== Protein content of liver from aged male C57BL/6J mice on standard chow (1 to 320 of 7372) ==

Livers were taken from male C57BL/6J mice aged to 26 months on standard chow. They served as untreated controls in a long-term trial of common medications given to mice from middle to old age. Before collection the liver was perfused through the portal vein to wash out blood. The tissue, excluding the median lobe, was ground, lysed in SDS and analysed by label-free data-independent acquisition mass spectrometry.

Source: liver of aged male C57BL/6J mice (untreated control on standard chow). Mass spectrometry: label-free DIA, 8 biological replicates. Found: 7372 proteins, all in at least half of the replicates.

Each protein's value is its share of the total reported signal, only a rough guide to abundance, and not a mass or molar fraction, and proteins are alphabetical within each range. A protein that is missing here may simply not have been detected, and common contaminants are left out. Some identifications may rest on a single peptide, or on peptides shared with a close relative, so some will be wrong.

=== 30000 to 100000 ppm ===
gene,description
Fabp1,"Fatty acid-binding protein, liver"

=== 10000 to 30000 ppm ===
gene,description
Aldob,Fructose-bisphosphate aldolase B
Ca3,Carbonic anhydrase 3
Cps1,"Carbamoyl-phosphate synthase [ammonia], mitochondrial"
Gsta1/Gsta4/Gsta3,Glutathione S-transferase A1
Gstp1,Glutathione S-transferase P 1

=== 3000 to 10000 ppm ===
symbol,name
Acaa2,"3-ketoacyl-CoA thiolase, mitochondrial"
Actb/Actg2/Acta1,"Actin, cytoplasmic 1"
Adh1,Alcohol dehydrogenase 1
Ahcy,Adenosylhomocysteinase
Alb,Albumin
Aldh1a7/Aldh1a1,"Aldehyde dehydrogenase, cytosolic 1"
Aldh1l1,Cytosolic 10-formyltetrahydrofolate dehydrogenase
Aldh2,"Aldehyde dehydrogenase, mitochondrial"
Arg1,Arginase-1
Ass1,Argininosuccinate synthase
Atp5f1a,"ATP synthase F(1) complex subunit alpha, mitochondrial"
Atp5f1b,"ATP synthase F(1) complex catalytic subunit beta, mitochondrial"
Bhmt,Betaine--homocysteine S-methyltransferase 1
Cad/Cps1,Multifunctional protein CAD
Cat,Catalase
Ces1c/Ces1d,Carboxylesterase 1C
Ces2a,Pyrethroid hydrolase Ces2a
Ces3a/Ces3b,Carboxylesterase 3A
Ddt,D-dopachrome decarboxylase
Eef1a1/Eef1a2,Elongation factor 1-alpha 1
Fah,Fumarylacetoacetase
Fbp1,"Fructose-1,6-bisphosphatase 1"
Gapdh,Glyceraldehyde-3-phosphate dehydrogenase
Gnmt,Glycine N-methyltransferase
Got2,"Aspartate aminotransferase, mitochondrial"
Gsta2/Gsta1/Gsta3,Glutathione S-transferase A2
Gsta3,Glutathione S-transferase A3
Gstm1,Glutathione S-transferase Mu 1
H2ax/H2ac21,Histone H2AX
H2bc21,Histone H2B type 2-E
H4c1,Histone H4
Hmgcs2,"Hydroxymethylglutaryl-CoA synthase, mitochondrial"
Ldha,L-lactate dehydrogenase A chain
Mdh1,"Malate dehydrogenase, cytoplasmic"
Mup17/Mup1/Mup2,Major urinary protein 17
Otc,"Ornithine transcarbamylase, mitochondrial"
Ppia,Peptidyl-prolyl cis-trans isomerase A
Prdx1,Peroxiredoxin-1
Rgn,Regucalcin
Rida,2-iminobutanoate/2-iminopropanoate deaminase
Rps27a/Uba52,Ubiquitin-ribosomal protein eS31 fusion protein
Scp2,Sterol carrier protein 2
Sod1,Superoxide dismutase [Cu-Zn]
Sord,Sorbitol dehydrogenase
Uox,Uricase

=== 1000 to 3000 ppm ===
symbol,protein
Acaa1b/Acaa1a,"3-ketoacyl-CoA thiolase B, peroxisomal"
Acadm,"Medium-chain specific acyl-CoA dehydrogenase, mitochondrial"
Acads,"Short-chain specific acyl-CoA dehydrogenase, mitochondrial"
Acat1,"Acetyl-CoA acetyltransferase, mitochondrial"
Aco2,"Aconitate hydratase, mitochondrial"
Acox1,Peroxisomal acyl-coenzyme A oxidase 1
Acsf2,"Medium-chain acyl-CoA ligase ACSF2, mitochondrial"
Acsl1,Long-chain-fatty-acid--CoA ligase 1
Acsm1,"Acyl-coenzyme A synthetase ACSM1, mitochondrial"
Adh5,Alcohol dehydrogenase class-3
Adk,Adenosine kinase
Akr1c6/Akr1c18,Estradiol 17 beta-dehydrogenase 5
Aldh1a1,Aldehyde dehydrogenase 1A1
Aldh1l2/Aldh1l1,Mitochondrial 10-formyltetrahydrofolate dehydrogenase
Aldh6a1,"Methylmalonate-semialdehyde/malonate-semialdehyde dehydrogenase [acylating], mitochondrial"
Aldh7a1,Alpha-aminoadipic semialdehyde dehydrogenase
Apoa1,Apolipoprotein A-I
Asl,Argininosuccinate lyase
Atp5f1d,"ATP synthase F(1) complex subunit delta, mitochondrial"
Atp5mg,"ATP synthase F(0) complex subunit g, mitochondrial"
Atp5pb,"ATP synthase peripheral stalk subunit b, mitochondrial"
Atp5po,"ATP synthase peripheral stalk subunit OSCP, mitochondrial"
Calr,Calreticulin
Ces1d,Carboxylesterase 1D
Ces1e/Ces1f,Carboxylesterase 1E
Ces1f,Carboxylesterase 1F
Ces2e/Ces2c,Pyrethroid hydrolase Ces2e
Comt,Catechol O-methyltransferase
Cox4i1,"Cytochrome c oxidase subunit 4 isoform 1, mitochondrial"
Cox5a,"Cytochrome c oxidase subunit 5A, mitochondrial"
Cox5b,"Cytochrome c oxidase subunit 5B, mitochondrial"
Csad,Cysteine sulfinic acid decarboxylase
Cth,Cystathionine gamma-lyase
Cyb5a,Cytochrome b5
Cyb5b,Cytochrome b5 type B
Cyp2c29/Cyp2c50,Cytochrome P450 2C29
Cyp2d10,Cytochrome P450 2D10
Cyp2e1,Cytochrome P450 2E1
Dbi,Acyl-CoA-binding protein
Decr1,"2,4-dienoyl-CoA reductase [(3E)-enoyl-CoA-producing], mitochondrial"
Eno1,Alpha-enolase
Ephx1,Epoxide hydrolase 1
Ephx2,Bifunctional epoxide hydrolase 2
Esd,S-formylglutathione hydrolase
Etfa,"Electron transfer flavoprotein subunit alpha, mitochondrial"
Etfb,Electron transfer flavoprotein subunit beta
Fasn,Fatty acid synthase
Fmo5,Flavin-containing monooxygenase 5
Ftl1,Ferritin light chain 1
Glud1,"Glutamate dehydrogenase 1, mitochondrial"
Glul,Glutamine synthetase
Got1,"Aspartate aminotransferase, cytoplasmic"
Gpx1,Glutathione peroxidase 1
Gstm6/Gstm1/Gstm2/…,Glutathione S-transferase Mu 6
Gstz1,Maleylacetoacetate isomerase
H1-2/H1-4/H1-6,Histone H1.2
H1-4,Histone H1.4
H2bc7/H2bc14/H2bc18/…,Histone H2B type 1-F/J/L
H3-5/H3c1/H3c2/…,Histone H3.3C
Haao,"3-hydroxyanthranilate 3,4-dioxygenase"
Hadh,"Hydroxyacyl-coenzyme A dehydrogenase, mitochondrial"
Hadhb,"Trifunctional enzyme subunit beta, mitochondrial"
Hgd,"Homogentisate 1,2-dioxygenase"
Hint1,Adenosine 5'-monophosphoramidase HINT1
Hnrnpa2b1,Heterogeneous nuclear ribonucleoproteins A2/B1
Hpd,4-hydroxyphenylpyruvate dioxygenase
Hsd11b1,11-beta-hydroxysteroid dehydrogenase 1
Hsd17b4,Peroxisomal multifunctional enzyme type 2
Hsp90aa1/Hsp90ab1,Heat shock protein HSP 90-alpha
Hsp90ab1,Heat shock protein HSP 90-beta
Hsp90b1,Endoplasmin
Hspa1l/Hspa2/Hspa1b/…,Heat shock 70 kDa protein 1-like
Hspa5,Endoplasmic reticulum chaperone BiP
Hspa8,Heat shock cognate 71 kDa protein
Hspa9,"Stress-70 protein, mitochondrial"
Hspd1,"60 kDa heat shock protein, mitochondrial"
Hspe1,"10 kDa heat shock protein, mitochondrial"
Idh1,Isocitrate dehydrogenase [NADP] cytoplasmic
Inmt,Indolethylamine N-methyltransferase
Krt18,"Keratin, type I cytoskeletal 18"
Krt8,"Keratin, type II cytoskeletal 8"
Lap3,Cytosol aminopeptidase
Mat1a,S-adenosylmethionine synthase isoform type-1
Mdh2,"Malate dehydrogenase, mitochondrial"
Mgst1,Microsomal glutathione S-transferase 1
Mif,Macrophage migration inhibitory factor
Mtco2,Cytochrome c oxidase subunit 2
Mup2,Major urinary protein 2
Mup20,Major urinary protein 20
Ndufa4,Cytochrome c oxidase subunit NDUFA4
Nme1/Nme2,Nucleoside diphosphate kinase A
P4hb,Protein disulfide-isomerase
Pah,Phenylalanine-4-hydroxylase
Pc,"Pyruvate carboxylase, mitochondrial"
Pdia3,Protein disulfide-isomerase A3
Pebp1,Phosphatidylethanolamine-binding protein 1
Pfn1,Profilin-1
Pgam1,Phosphoglycerate mutase 1
Pgk1,Phosphoglycerate kinase 1
Pgrmc1,Membrane-associated progesterone receptor component 1
Ppa1,Inorganic pyrophosphatase
Prdx4,Peroxiredoxin-4
Prdx5,"Peroxiredoxin-5, mitochondrial"
Prdx6,Peroxiredoxin-6
Pygb/Pygl/Pygm,"Glycogen phosphorylase, brain form"
Pygl,"Glycogen phosphorylase, liver form"
Qdpr,Dihydropteridine reductase
Rdh7,Retinol dehydrogenase 7
Rpl27a,Large ribosomal subunit protein uL15
Rps6,Small ribosomal subunit protein eS6
Sardh,"Sarcosine dehydrogenase, mitochondrial"
Sec14l2,SEC14-like protein 2
Selenbp1/Selenbp2,Methanethiol oxidase
Slc25a3,Solute carrier family 25 member 3
Slc25a4/Slc25a5/Slc25a31,ADP/ATP translocase 1
Slc25a5,ADP/ATP translocase 2
Slc27a5,Long-chain fatty acid transport protein 5
Sod2,"Superoxide dismutase [Mn], mitochondrial"
Stard10,START domain-containing protein 10
Tkfc,Triokinase/FMN cyclase
Tpi1,Triosephosphate isomerase
Tst,Thiosulfate sulfurtransferase
Tuba1c,Tubulin alpha-1C chain
Tuba4a/Tuba1c/Tuba8,Tubulin alpha-4A chain
Tubb1/Tubb4b/Tubb5/…,Tubulin beta-1 chain
Tubb4b/Tubb4a,Tubulin beta-4B chain
Txn,Thioredoxin
Ugt1a1,UDP-glucuronosyltransferase 1A1
Ugt1a2/Ugt1a9/Ugt1a1/…,UDP-glucuronosyltransferase 1-2
Ugt2b17,UDP-glucuronosyltransferase 2B17
Uqcrc2,"Cytochrome b-c1 complex subunit 2, mitochondrial"
Uroc1,Urocanate hydratase

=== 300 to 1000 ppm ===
gene name,description
Aadac,Arylacetamide deacetylase
Abhd14b,Putative protein-lysine deacylase ABHD14B
Acaa1a,"3-ketoacyl-CoA thiolase A, peroxisomal"
Acadl,"Long-chain specific acyl-CoA dehydrogenase, mitochondrial"
Acat2,"Acetyl-CoA acetyltransferase, cytosolic"
Actg2/Acta1,"Actin, gamma-enteric smooth muscle"
Agxt,Alanine--glyoxylate aminotransferase
Aifm1,"Apoptosis-inducing factor 1, mitochondrial"
Ak2,"Adenylate kinase 2, mitochondrial"
Ak3,"GTP:AMP phosphotransferase AK3, mitochondrial"
Akr1a1,Aldo-keto reductase family 1 member A1
Akr1d1,Aldo-keto reductase family 1 member D1
Aldh3a2,Aldehyde dehydrogenase family 3 member A2
Aldh4a1,"Delta-1-pyrroline-5-carboxylate dehydrogenase, mitochondrial"
Aldh8a1,2-aminomuconic semialdehyde dehydrogenase
Aldh9a1,4-trimethylaminobutyraldehyde dehydrogenase
Apoe,Apolipoprotein E
Atp5f1c,"ATP synthase F(1) complex subunit gamma, mitochondrial"
Atp5mc2/Atp5mc3/Atp5mc1,"ATP synthase F(0) complex subunit C2, mitochondrial"
Atp5me,"ATP synthase F(0) complex subunit e, mitochondrial"
Atp5mf,"ATP synthase F(0) complex subunit f, mitochondrial"
Atp5pd,"ATP synthase peripheral stalk subunit d, mitochondrial"
Bdh1,"D-beta-hydroxybutyrate dehydrogenase, mitochondrial"
Canx,Calnexin
Ces1,Liver carboxylesterase 1
Cfl1/Cfl2,Cofilin-1
Cs,"Citrate synthase, mitochondrial"
Ctsb,Cathepsin B
Ctsd,Cathepsin D
Cyb5r3,NADH-cytochrome b5 reductase 3
Cycs,"Cytochrome c, somatic"
Cyp27a1,"Sterol 26-hydroxylase, mitochondrial"
Cyp2a12,Cytochrome P450 2A12
Cyp2d26,Cytochrome P450 2D26
Cyp2d9,Cytochrome P450 2D9
Cyp2f2/Cyp2c29,Cytochrome P450 2F2
Cyp3a11,Cytochrome P450 3A11
Dmgdh,"Dimethylglycine dehydrogenase, mitochondrial"
Dpys,Dihydropyrimidinase
Echs1,"Enoyl-CoA hydratase, mitochondrial"
Eci1,"Enoyl-CoA delta isomerase 1, mitochondrial"
Eef2,Elongation factor 2
Eftud2/Eef2,116 kDa U5 small nuclear ribonucleoprotein component
Ehhadh,Peroxisomal bifunctional enzyme
Eif5a,Eukaryotic translation initiation factor 5A-1
Etfdh,"Electron transfer flavoprotein-ubiquinone oxidoreductase, mitochondrial"
Fau,Ubiquitin-like FUBI-ribosomal protein eS30 fusion protein
Fh,"Fumarate hydratase, mitochondrial"
Ftcd,Formimidoyltransferase-cyclodeaminase
Galm,Galactose mutarotase
Gcdh,"Glutaryl-CoA dehydrogenase, mitochondrial"
Glo1,Lactoylglutathione lyase
Glyat,Glycine N-acyltransferase
Gpd1,"Glycerol-3-phosphate dehydrogenase [NAD(+)], cytoplasmic"
Grhpr,Glyoxylate reductase/hydroxypyruvate reductase
Gsta4,Glutathione S-transferase A4
Gstk1,Glutathione S-transferase kappa 1
Gsto1,Glutathione S-transferase omega-1
Hadha,"Trifunctional enzyme subunit alpha, mitochondrial"
Hibadh,"3-hydroxyisobutyrate dehydrogenase, mitochondrial"
Hnrnpk,Heterogeneous nuclear ribonucleoprotein K
Hoga1,"4-hydroxy-2-oxoglutarate aldolase, mitochondrial"
Hsd17b10,3-hydroxyacyl-CoA dehydrogenase type-2
Hsd17b13,17-beta-hydroxysteroid dehydrogenase 13
Hspa2/Hspa8,Heat shock-related 70 kDa protein 2
Khk,Ketohexokinase
Maob,Amine oxidase [flavin-containing] B
Mat2a/Mat1a,S-adenosylmethionine synthase isoform type-2
Me1,NADP-dependent malic enzyme
Mtarc2,Mitochondrial amidoxime reducing component 2
Mthfd1,"C-1-tetrahydrofolate synthase, cytoplasmic"
Mup3,Major urinary protein 3
Ndrg2,Protein NDRG2
Ndufb11,"NADH dehydrogenase [ubiquinone] 1 beta subcomplex subunit 11, mitochondrial"
Nipsnap1,Protein NipSnap homolog 1
Nit2,Omega-amidase NIT2
Nme2,Nucleoside diphosphate kinase B
Oat,"Ornithine aminotransferase, mitochondrial"
Park7,Parkinson disease protein 7 homolog
Pbld2/Pbld1,Phenazine biosynthesis-like domain-containing protein 2
Pcbd1,Pterin-4-alpha-carbinolamine dehydratase
Pdia4,Protein disulfide-isomerase A4
Pdia6,Protein disulfide-isomerase A6
Pgk2/Pgk1,Phosphoglycerate kinase 2
Pgm1,Phosphoglucomutase-1
Pipox,Peroxisomal sarcosine oxidase
Pklr,Pyruvate kinase PKLR
Por,NADPH--cytochrome P450 reductase
Ppib,Peptidyl-prolyl cis-trans isomerase B
Prdx3,"Thioredoxin-dependent peroxide reductase, mitochondrial"
Rab15,Ras-related protein Rab-15
Rack1,Small ribosomal subunit protein RACK1
Reep6,Receptor expression-enhancing protein 6
Rpl11,Large ribosomal subunit protein uL5
Rpl12,Large ribosomal subunit protein uL11
Rpl13,Large ribosomal subunit protein eL13
Rpl13a,Large ribosomal subunit protein uL13
Rpl18,Large ribosomal subunit protein eL18
Rpl19,Large ribosomal subunit protein eL19
Rpl22,Large ribosomal subunit protein eL22
Rpl4,Large ribosomal subunit protein uL4
Rpl6,Large ribosomal subunit protein eL6
Rpl7,Large ribosomal subunit protein uL30
Rpl7a,Large ribosomal subunit protein eL8
Rpl8,Large ribosomal subunit protein uL2
Rplp2,Large ribosomal subunit protein P2
Rps10,Small ribosomal subunit protein eS10
Rps13,Small ribosomal subunit protein uS15
Rps14,Small ribosomal subunit protein uS11
Rps18,Small ribosomal subunit protein uS13
Rps19,Small ribosomal subunit protein eS19
Rps23,Small ribosomal subunit protein uS12
Rps28,Small ribosomal subunit protein eS28
Rps3,Small ribosomal subunit protein uS3
Rps8,Small ribosomal subunit protein eS8
Rps9,Small ribosomal subunit protein uS4
Rpsa,Small ribosomal subunit protein uS2
Sdha,"Succinate dehydrogenase [ubiquinone] flavoprotein subunit, mitochondrial"
Sdhb,"Succinate dehydrogenase [ubiquinone] iron-sulfur subunit, mitochondrial"
Selenbp2,Selenium-binding protein 2
Serpina1b/Serpina1d,Alpha-1-antitrypsin 1-2
Slc27a2,Long-chain fatty acid transport protein 2
Suclg1,"Succinate--CoA ligase [ADP/GDP-forming] subunit alpha, mitochondrial"
Suclg2,"Succinate--CoA ligase [GDP-forming] subunit beta, mitochondrial"
Tf,Serotransferrin
Tgm2,Protein-glutamine gamma-glutamyltransferase 2
Tkt,Transketolase
Tmt1b,Thiol S-methyltransferase TMT1B
Trap1,"Heat shock protein 75 kDa, mitochondrial"
Ugp2,UTP--glucose-1-phosphate uridylyltransferase
Uqcrc1,"Cytochrome b-c1 complex subunit 1, mitochondrial"
Urah,5-hydroxyisourate hydrolase
Vcp,Transitional endoplasmic reticulum ATPase
Vdac1,Non-selective voltage-gated ion channel VDAC1
Ywhae,14-3-3 protein epsilon
Ywhag,14-3-3 protein gamma
Ywhaz,14-3-3 protein zeta/delta

The most abundant proteins are classic hepatocyte markers: liver fatty acid-binding protein, urea-cycle enzymes (Cps1, Ass1, Otc, Arg1), aldolase B and several glutathione S-transferases.